# Ionizing irradiation versus unirradiated: phosphoproteome of scrambled-shRNA human ACHN renal carcinoma cells

Ionizing radiation causes DNA double-strand breaks. These activate the kinases ATM, ATR and DNA-PK, which phosphorylate many repair and checkpoint proteins. ACHN renal carcinoma cells carrying a control scrambled shRNA were irradiated and compared with unirradiated cells. The sampling time after irradiation is not specified. Phosphopeptides were enriched on TiO2 and measured label-free.

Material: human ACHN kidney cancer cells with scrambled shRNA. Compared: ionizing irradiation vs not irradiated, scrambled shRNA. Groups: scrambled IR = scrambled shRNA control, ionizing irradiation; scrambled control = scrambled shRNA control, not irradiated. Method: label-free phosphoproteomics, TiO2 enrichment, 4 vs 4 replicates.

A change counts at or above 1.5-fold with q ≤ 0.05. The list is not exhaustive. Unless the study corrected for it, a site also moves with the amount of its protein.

Of 6094 phosphorylation sites compared, 11 were higher and 12 lower in “scrambled IR” than in “scrambled control”.

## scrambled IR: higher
* MPRIP S224 – Myosin phosphatase Rho-interacting protein [Q6WCQ1] [17-fold, 4/4 agree]
* ATN1 S101 – Atrophin-1 [P54259] [15-fold, 4/4 agree]
* RSRC2 S27 – Arginine/serine-rich coiled-coil protein 2 [Q7L4I2] [11-fold, 3/3 agree]
* GINS2 S182 – DNA replication complex GINS protein PSF2 [Q9Y248] [9.4-fold, 3/3 agree]
* PAFAH1B2 S2 – Platelet-activating factor acetylhydrolase IB subunit alpha2 [P68402] [7.3-fold, 3/3 agree]
* CTNND1 S859 – Catenin delta-1 [O60716] [6.3-fold, 3/3 agree]
* PRKDC S3205 – DNA-dependent protein kinase catalytic subunit [P78527] [5.4-fold, 4/4 agree]
* TP53BP1 S1068 – TP53-binding protein 1 [Q12888] [4.9-fold, 4/4 agree]
* CCDC82 S131 – Coiled-coil domain-containing protein 82 [Q8N4S0] [4.7-fold, 4/4 agree]
* BRCA1 S1524 – Breast cancer type 1 susceptibility protein [P38398] [4.5-fold, 4/4 agree]
* CBX3 S176 – Chromobox protein homolog 3 [Q13185] [2.5-fold, 4/4 agree]

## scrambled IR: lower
* OPTN S526 – Optineurin [Q96CV9] [110-fold, 3/3 agree]
* PDS5B T1370 – Sister chromatid cohesion protein PDS5 homolog B [Q9NTI5] [47-fold, 2/2 agree]
* BCLAF1 S287 – Bcl-2-associated transcription factor 1 [Q9NYF8] [46-fold, 3/3 agree]
* TBC1D5 S44 – TBC1 domain family member 5 [Q92609] [24-fold, 3/3 agree]
* CDK12 S420 – Cyclin-dependent kinase 12 [Q9NYV4] [14-fold, 2/2 agree]
* AHNAK S5739 – Neuroblast differentiation-associated protein AHNAK [Q09666] [9.8-fold, 3/3 agree]
* CALD1 S724 – Caldesmon [Q05682] [7.1-fold, 4/4 agree]
* CHEK1 S280 – Serine/threonine-protein kinase Chk1 [O14757] [4-fold, 3/3 agree]
* CBX5 S92 – Chromobox protein homolog 5 [P45973] [3.5-fold, 4/4 agree]
* ZZZ3 S89 – ZZ-type zinc finger-containing protein 3 [Q8IYH5] [3.4-fold, 4/4 agree]
* NOLC1 T607 – Nucleolar and coiled-body phosphoprotein 1 [Q14978] [3.1-fold, 3/3 agree]
* NOLC1 T610 – Nucleolar and coiled-body phosphoprotein 1 [Q14978] [3-fold, 3/3 agree]

Few sites change. Those that rise include sites on DNA repair proteins, among them BRCA1 S1524 (a known ATM target), TP53BP1 S1068 and the DNA-PK catalytic subunit PRKDC S3205. CHEK1 S280 is lower.